YBR096W (Probable thioesterase YBR096W), Saccharomyces cerevisiae

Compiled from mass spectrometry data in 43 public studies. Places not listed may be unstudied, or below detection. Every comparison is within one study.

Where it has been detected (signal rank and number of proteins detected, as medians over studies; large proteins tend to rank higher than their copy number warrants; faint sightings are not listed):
- cultured cells — no. 1600 of 3600 (38 studies, middle half 1300 to 1900)

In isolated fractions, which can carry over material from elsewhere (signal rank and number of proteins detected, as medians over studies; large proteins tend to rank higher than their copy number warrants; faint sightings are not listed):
- cultured cells, vacuolar membrane — no. 220 of 2600 (1 study)
- cultured cells, ER membranes, Rtn1 immunoisolation — no. 240 of 1600 (1 study)
- cultured cells, ER membranes, Elo3 immunoisolation — no. 360 of 2100 (1 study)
- cultured cells, 6,000 g pellet — no. 600 of 4000 (1 study)
- cultured cells, 1,000 g pellet — no. 800 of 3900 (1 study)
- cultured cells, 3,000 g pellet — no. 820 of 3900 (1 study)
- cultured cells, 12,000 g pellet — no. 810 of 3600 (1 study)
- cultured cells, insoluble fraction — no. 810 of 3200 (1 study)
- cultured cells, mitochondria — no. 890 of 3500 (2 studies, 770 to 1000)

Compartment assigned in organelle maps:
- endoplasmic reticulum — yeast cells

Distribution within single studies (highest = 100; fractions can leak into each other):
- fractions of cultured cells: ER membranes, Rtn1 immunoisolation 100, carbonate-washed membranes 15, crude membranes 7, whole 2
- fractions of cultured cells: 6,000 g pellet 100, 3,000 g pellet 83, 1,000 g pellet 78, 12,000 g pellet 54, down to 24,000 g pellet 21

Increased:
- mitochondria isolated from Saccharomyces cerevisiae YPH499 cells; 37 °C vs 23 °C in wild type: 1.5x (n=4)

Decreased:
- clarified lysate of Saccharomyces cerevisiae BY4742 cells from log-phase culture; desiccated and rehydrated soluble fraction vs total lysate: 4.7x (n=3)

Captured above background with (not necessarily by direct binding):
- anti-HA pull-downs from Saccharomyces cerevisiae cell lysates; HA-PUB1 WT pull-down vs background control pull-down: 3.9x (n=5)

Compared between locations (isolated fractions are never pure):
- Saccharomyces cerevisiae cells expressing Elo3 bait grown in SCD complete medium; Elo3-isolated ER membranes vs whole cell lysate: 28x higher (n=3)
- Saccharomyces cerevisiae cells expressing Rtn1 bait grown in SCD complete medium; Rtn1-isolated ER membranes vs whole cell lysate: 25x higher (n=3)